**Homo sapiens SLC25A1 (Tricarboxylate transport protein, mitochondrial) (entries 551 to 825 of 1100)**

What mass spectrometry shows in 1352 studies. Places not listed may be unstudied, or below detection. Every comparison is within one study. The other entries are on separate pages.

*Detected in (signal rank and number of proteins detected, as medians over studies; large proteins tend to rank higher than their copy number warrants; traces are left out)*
U2OS cells	#1500 of 4800 (20 studies, middle half 1200 to 2300)
KG-1a cells	#1700 of 6000 (1 study)
KCNR cells	#2000 of 8700 (1 study)
kidney tubulointerstitium	#1800 of 6800 (1 study)
iPSC-derived skeletal muscle cells	#740 of 1200 (1 study)
SW1463 cells	#2000 of 8600 (1 study)
brain	#1500 of 4900 (4 studies, 610 to 2600)
NCI-H929 cells	#2000 of 8500 (1 study)
tumor-associated macrophages	#1500 of 4700 (2 studies, 1400 to 1600)
differentiated SH-SY5Y cells	#790 of 1300 (1 study)
VL-17A cells	#1700 of 6100 (1 study)
intervertebral disc	#810 of 1400 (1 study)
A673 cells	#1700 of 5900 (2 studies, 950 to 2400)
colon submucosa/wall	#1200 of 3000 (1 study)
MM6 cells	#1700 of 5900 (1 study)
OCI-Ly1 cells	#2000 of 7900 (1 study)
intervertebral disc (Homo sapiens with Mycobacterium tuberculosis)	#820 of 1400 (1 study)
heart	#1400 of 4200 (3 studies, 890 to 2400)
SNU-423 cells	#1800 of 6600 (1 study)
TIG-3 cells	#1800 of 6700 (1 study)
ovarian clear cell carcinoma cells	#1700 of 6100 (1 study)
HPAC cells	#1100 of 2400 (3 studies, 740 to 1100)
A549-ACE2 cells	#1700 of 5700 (3 studies, 1400 to 2600)
lung alveoli	#920 of 1700 (1 study)
infrarenal aorta	#1100 of 2300 (1 study)
small airway	#1200 of 2600 (1 study)
BT12 cells	#1100 of 2400 (1 study)
iris	#1200 of 2800 (1 study)
pelvis	#1700 of 5400 (1 study)
HT-1080 cells	#1600 of 5000 (5 studies, 850 to 2000)
KM12 cells	#1700 of 5500 (2 studies, 980 to 2400)
RPE1 cells	#1400 of 3800 (4 studies, 900 to 1600)
A549-ACE2 cells (Homo sapiens with Severe acute respiratory syndrome coronavirus 2)	#1700 of 5700 (3 studies, 1300 to 2800)
low-grade serous ovarian carcinoma cell lines	#1700 of 5500 (1 study)
RS4;11 cells	#1800 of 5800 (1 study)
A549 cells (Homo sapiens with Simian adenovirus Y25 with Severe acute respiratory syndrome coronavirus 2)	#1900 of 6400 (1 study)
HCCLM3 cells	#1800 of 5800 (1 study)
CD34+ bone marrow cells	#1500 of 4100 (1 study)
entorhinal cortex	#1600 of 4800 (1 study)
internal thoracic artery endothelial cells	#1300 of 3000 (1 study)
esophagus	#1400 of 3400 (5 studies, 280 to 1500)
interventricular septum	#1800 of 5400 (1 study)
foreskin fibroblasts	#1700 of 5100 (2 studies, 680 to 2700)
NLF cells	#1400 of 3600 (1 study)
3D intestinal model (Homo sapiens with Entamoeba histolytica)	#840 of 1200 (1 study)
brainstem organoids	#1300 of 3000 (1 study)
bile	#1100 of 2000 (2 studies, 850 to 1300)
MKL-1 cells (Homo sapiens with Merkel cell polyomavirus)	#1500 of 3900 (1 study)
BT40 cells	#1600 of 4600 (1 study)
HBEC3-KT cells	#1600 of 4600 (1 study)
low-density neutrophils	#1400 of 3200 (1 study)
BJ-5ta cells	#2000 of 6400 (1 study)
CD8+ T cells	#1300 of 2600 (3 studies, 960 to 1900)
choroid plexus organoids	#1900 of 6300 (1 study)
H9 embryonic stem cells	#1700 of 4600 (1 study)
SD-1 cells	#1900 of 5700 (1 study)
HLE-B3 cells	#1700 of 4600 (1 study)
cerebral cortex	#1800 of 5500 (4 studies, 880 to 2100)
SeAx cells	#1500 of 3500 (1 study)
cortical neurons	#1200 of 2200 (1 study)
monocytes	#1400 of 2900 (4 studies, 750 to 2400)
BPH1 cells	#1000 of 1600 (1 study)
honeycomb cyst airway	#1500 of 3500 (1 study)
786-O cells	#1100 of 1900 (2 studies, 710 to 1500)
DKFZ-BT40 cells	#1900 of 5600 (1 study)
sonicate fluid	#1300 of 2700 (1 study)
fibroblasts (Homo sapiens with human cytomegalovirus)	#2100 of 6600 (1 study)
left ventricle	#1800 of 5000 (5 studies, 1600 to 2300)
left atrium	#1900 of 5300 (1 study)
PC-3 and PC-3M cells	#1300 of 2600 (1 study)
MDA-MB-468 cells	#1900 of 5600 (5 studies, 1200 to 2200)
H1975 cells	#1400 of 3000 (1 study)
testis	#1900 of 5700 (1 study)
lymphoblastoid cells	#1500 of 3600 (2 studies, 1500 to 1600)
CFPAC-1 cells	#1200 of 2200 (2 studies, 990 to 1400)
right ventricle myocardium	#1300 of 2600 (1 study)
aortic valve	#1600 of 3800 (1 study)
femoral artery	#1600 of 3600 (1 study)
urothelial tumoroids	#1600 of 3800 (1 study)
AMO-1 cells	#1900 of 5300 (1 study)
U937 cells	#2000 of 5800 (5 studies, 1400 to 2400)
coronary artery endothelial cells	#1500 of 3100 (3 studies, 1400 to 2000)
endometrium	#1700 of 4000 (1 study)
activated CD4+ T cells	#1500 of 3400 (1 study)
medulloblastoma tumor	#2400 of 8300 (1 study)
monocyte-derived dendritic cells	#1200 of 2100 (1 study)
left ventricle myocardium	#1400 of 2700 (1 study)
hTERT RPE-1 cells	#2300 of 7100 (3 studies, 1600 to 2300)
exocrine pancreas parenchyma	#1300 of 2500 (1 study)
RC-K8 cells	#2400 of 7800 (1 study)
medulloblastoma	#2300 of 7700 (2 studies, 2300 to 2400)
mammary xenograft tumor (Homo sapiens with Mus musculus)	#2400 of 8100 (1 study)
right atrial appendage	#1700 of 3900 (1 study)
intestine	#1200 of 2200 (1 study)
A-498 cells	#2000 of 5300 (2 studies, 1900 to 2000)
epidermis	#1300 of 2300 (3 studies, 930 to 1300)
sputum	#1400 of 2600 (1 study)
CHLA-266 cells	#1400 of 2700 (1 study)
LN-229 cells	#1200 of 2000 (2 studies, 690 to 1700)
SupT1 cells	#1300 of 2300 (1 study)
NCI-H1568 cells	#2300 of 7200 (1 study)
U251 cells	#2000 of 5400 (3 studies, 1600 to 2500)
bronchoalveolar lavage fluid	#1900 of 4600 (1 study)
urothelial tumor cells	#1700 of 3700 (1 study)
premotor cortex	#1700 of 3700 (1 study)
SF188 cells	#1400 of 2800 (1 study)
A375R cells	#2100 of 5600 (1 study)
myocardium	#2100 of 6000 (1 study)
dentate gyrus	#1900 of 4900 (1 study)
H4 cells	#2000 of 5100 (1 study)
epithelium overlying fibroblastic foci	#1400 of 2500 (1 study)
gastric tumor tissue immune cells	#1100 of 1600 (1 study)
2102Ep cells	#1600 of 3200 (1 study)
dermis	#1400 of 2500 (2 studies, 1100 to 1700)
epidermis of skin equivalent	#1700 of 3700 (1 study)
vertebra	#2100 of 5700 (1 study)
tumor	#2200 of 6200 (1 study)
fibroblastic foci	#1400 of 2700 (1 study)
HK-2 cells (Homo sapiens with Severe acute respiratory syndrome coronavirus 2)	#1800 of 4300 (1 study)
MD55A3 cells	#2400 of 7700 (1 study)
A375 cells	#2100 of 5900 (12 studies, middle half 1200 to 2600)
VM-Cub-1 cells	#1400 of 2400 (1 study)
colon cancer cells	#2200 of 6100 (1 study)
skull	#1800 of 4200 (2 studies, 1700 to 2000)
stem cell-derived cerebral organoids	#2100 of 5600 (1 study)
CD34+ hematopoietic stem/progenitor cells	#2400 of 7000 (1 study)
HFFF-TERT fibroblasts (Homo sapiens with human cytomegalovirus)	#2200 of 5800 (1 study)
skeletal muscle	#1800 of 4200 (3 studies, 850 to 2400)
BT-549 cells	#2400 of 7000 (3 studies, 1200 to 3300)
CD3+ T cells	#1600 of 3100 (1 study)
LPS141 cells	#2300 of 6600 (1 study)
mesangial cells	#2400 of 6800 (1 study)
right atrium	#2100 of 5200 (2 studies, 1900 to 2300)
A431/CCKBR cells	#1700 of 3500 (1 study)
RMG-1 cells	#1500 of 2500 (1 study)
HaCaT cells (Homo sapiens with Human alphaherpesvirus 1)	#2200 of 5800 (1 study)
anus	#1500 of 2600 (1 study)
KBM-7 cells	#2500 of 7500 (1 study)
adipose-derived stem cells	#1600 of 3100 (1 study)
lymph node	#1300 of 2000 (1 study)
HUVEC-CS cells	#2300 of 5900 (1 study)
PL45 cells	#1500 of 2500 (1 study)
synovial membrane	#2500 of 7000 (1 study)
OVCAR-8 cells	#2400 of 6300 (2 studies, 2200 to 2600)
occipital cortex	#1900 of 3800 (1 study)
Caki-1 cells	#1400 of 2200 (1 study)
cerebellum	#1800 of 3700 (5 studies, 1400 to 2100)
white matter	#2200 of 5200 (2 studies, 1400 to 3000)
perirhinal cortex	#2100 of 4900 (1 study)
tonsil	#1800 of 3600 (2 studies, 1400 to 2300)
SK-N-BE(2) cells (Homo sapiens with Human alphaherpesvirus 3)	#2300 of 5600 (1 study)
MDA-MB-231-LM2 cells	#2300 of 5600 (1 study)
bone marrow mesenchymal progenitor cells	#1800 of 3500 (1 study)
esophageal epithelium	#1500 of 2500 (1 study)
MCF7-TR cells	#1700 of 3100 (1 study)
ES-2 cells	#2100 of 4800 (1 study)
MO3.13 cells	#1500 of 2400 (2 studies, 1200 to 1900)
OPM-2 cells	#2800 of 8100 (1 study)
MDA-MB-435 cells	#1400 of 2000 (1 study)
imBMEP-A cells	#1900 of 3500 (1 study)
stratum corneum	#1900 of 3500 (1 study)
intrahepatic cholangiocarcinoma cell lines	#1600 of 2700 (1 study)
cultured breast cell line	#2600 of 6900 (1 study)
TEX cells	#2600 of 6800 (1 study)
ERα-CALUX cells	#2200 of 4700 (1 study)
pleura	#2400 of 5500 (1 study)
HSB-2 cells	#1800 of 3300 (1 study)
AC16 cells (Homo sapiens with Severe acute respiratory syndrome coronavirus 2)	#2100 of 4400 (1 study)
KGN cells	#2000 of 4100 (3 studies, 1200 to 2100)
hippocampus	#2200 of 4800 (3 studies, 1600 to 2200)
H226 cells	#1800 of 3100 (1 study)
LN-18 cells	#1500 of 2300 (1 study)
MOLT-16 cells	#1900 of 3400 (1 study)
myoblasts (Homo sapiens with Zika virus)	#1900 of 3300 (1 study)
embryoid bodies	#2800 of 7200 (1 study)
bone marrow leukemic blasts	#1500 of 2200 (1 study)
RPTEC/TERT1 cells	#1900 of 3300 (2 studies, 1800 to 2000)
NCI-H292 cells	#2500 of 6000 (1 study)
SW480 and SW620 cells	#2000 of 3700 (1 study)
SCC-25 cells	#1900 of 3300 (1 study)
Ramos cells	#2200 of 4500 (5 studies, 920 to 2300)
UM-UC-3 cells	#2400 of 5200 (1 study)
medulla oblongata	#1800 of 2900 (1 study)
fibroblasts (Homo sapiens with Murine respirovirus)	#2800 of 7300 (1 study)
WM-266-4 cells	#1600 of 2500 (1 study)
epithelial cells	#1800 of 2900 (1 study)
thrombus	#1600 of 2300 (1 study)
frontal cortex	#2100 of 3900 (4 studies, 1900 to 3300)
SK-N-SH cells (Homo sapiens with Severe acute respiratory syndrome coronavirus 2)	#2300 of 4600 (1 study)
SU-DIPGXIII cells	#1700 of 2600 (1 study)
SCaBER cells	#2500 of 5400 (1 study)
bone marrow plasma cells	#2400 of 4900 (2 studies, 2300 to 2500)
neutrophils	#2100 of 3900 (2 studies, 1900 to 2400)
Burkitt lymphoma tumor	#2400 of 4900 (1 study)
pancreatic cancer cell lines	#2000 of 3500 (1 study)
SK-N-BE(2)-C cells	#2400 of 4700 (1 study)
CCRF-CEM cells	#2100 of 3600 (1 study)
LOUCY cells	#2100 of 3600 (1 study)
naive pluripotent stem cells	#2300 of 4300 (1 study)
frontal lobe	#1900 of 3000 (1 study)
GP2d cells	#2800 of 6200 (1 study)
UT-7 cells	#2700 of 5900 (1 study)
thymus	#2000 of 3100 (1 study)
conventional CD4+ T cells	#1900 of 3000 (1 study)
iPSC-derived midbrain progenitor cells	#2900 of 6700 (1 study)
blood	#2100 of 3400 (1 study)
regulatory T cells	#2000 of 3100 (1 study)
luminal progenitor cells	#2800 of 5800 (1 study)
KM12L4a cells	#2800 of 5600 (1 study)
LP-1 cells	#3400 of 8100 (1 study)
Caki-2 cells	#2100 of 3300 (1 study)
prefrontal cortex	#3500 of 8500 (1 study)
DAOY cells	#3000 of 5900 (2 studies, 2700 to 3200)
HPB-ALL cells	#2200 of 3200 (1 study)
blood neutrophils	#2600 of 4400 (4 studies, 1400 to 2700)
NCI-H1650 cells	#2200 of 3300 (1 study)
HMEC-1 cells	#2300 of 3300 (1 study)
myoblasts	#2300 of 3400 (1 study)
PEER cells	#2300 of 3400 (1 study)
ALL-SIL cells	#2300 of 3300 (1 study)
temporal lobe	#2500 of 3800 (1 study)
MEL202 R625G-DEG cells	#3600 of 7900 (1 study)
KARPAS-45 cells	#2300 of 3400 (1 study)
K029A cells	#3300 of 6600 (1 study)
parietal cortex	#2500 of 3700 (1 study)
aortic smooth muscle cells	#3000 of 5300 (1 study)
dental pulp stem cells	#3000 of 4400 (1 study)
KMS-34 cells	#3100 of 4700 (1 study)
SK-MEL-239 cells	#3200 of 4700 (1 study)
LM2 cells	#4100 of 7400 (1 study)
Flp-In 293 cells	#5200 of 7700 (1 study)

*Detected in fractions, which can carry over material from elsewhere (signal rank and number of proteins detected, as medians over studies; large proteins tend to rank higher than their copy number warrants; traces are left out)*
K562 cells, SMA-resistant membranes	#28 of 710 (1 study)
adipocytes, mitochondria	#73 of 2000 (1 study)
HCT116 cells, mitochondria	#100 of 1900 (2 studies, 47 to 150)
SK-N-AS cells, plasma membrane	#150 of 4400 (1 study)
IMR-90 cells, soluble fraction	#200 of 7100 (1 study)
lung adenocarcinoma cell lines, membranes	#110 of 2200 (1 study)
dermal fibroblasts, extracellular matrix	#91 of 1400 (1 study)
MCF7 cells, membrane and organelle fraction	#100 of 1800 (1 study)
glomerulus, cellular fraction	#130 of 2300 (1 study)
induced pluripotent stem cells, mitochondria-enriched membranes	#160 of 3300 (1 study)
liver, microsomes	#180 of 3800 (1 study)
liver, low-speed pellet	#180 of 3600 (1 study)
K562 cells, mitochondria insoluble fraction	#160 of 2700 (1 study)
HL-60 cells, SMA-resistant membranes	#120 of 1400 (1 study)
HEK293 cells, mitochondria	#180 of 2900 (7 studies, 94 to 410)
IMR-90 cells, insoluble fraction	#280 of 7300 (1 study)
NCI-H358 tumoroids, extracellular matrix extract	#160 of 2500 (1 study)
kidney tubulointerstitium, cellular fraction	#150 of 2000 (1 study)
fetal cortex cerebroids, insoluble extracellular matrix fraction	#180 of 2500 (1 study)
kidney organoids, cellular fraction	#230 of 4100 (1 study)
Caco-2 cells, membranes	#190 of 2600 (1 study)
K562 cells, mitochondria soluble fraction	#190 of 2200 (1 study)
iPSC-derived cardiac fibroblast matrix, decellularized extracellular matrix	#320 of 5700 (1 study)
K562 cells, mitochondria	#240 of 3100 (1 study)
HEK293T cells, mitochondria	#240 of 2800 (3 studies, 220 to 300)
PNT2 cells, membranes	#250 of 3000 (1 study)
MIA PaCa-2 cells, membranes	#240 of 2300 (1 study)
pancreatic stellate cells, cell surface	#220 of 1800 (1 study)
kidney organoids, extracellular matrix	#310 of 3500 (1 study)
HAP1 cells, mitochondria	#290 of 2700 (1 study)
substantia nigra, synaptosomes	#180 of 1100 (1 study)
spinal cord, synaptoneurosomes	#420 of 5500 (1 study)
pancreatic cancer cell lines, nucleus	#310 of 2800 (1 study)
kidney tubulointerstitium, extracellular matrix-enriched fraction	#230 of 1500 (1 study)
engineered vascular tissue, ECM-enriched extract (guanidine)	#540 of 7800 (1 study)
RS4;11 cells, cell surface	#310 of 2600 (1 study)
fibroblasts, mitochondria	#300 of 2300 (1 study)
MIA PaCa-2 cells, cell surface	#230 of 1300 (1 study)
Kelly cells, plasma membrane	#370 of 3400 (1 study)
K562 cells, lysosomes	#400 of 3700 (1 study)
cerebral cortex, sarkosyl-insoluble fraction	#280 of 1800 (1 study)
myeloma plasma cells, cell surface	#300 of 2000 (1 study)
myeloma cell lines, cell surface	#200 of 850 (1 study)
SK-BR-3 cells, membranes	#340 of 2500 (1 study)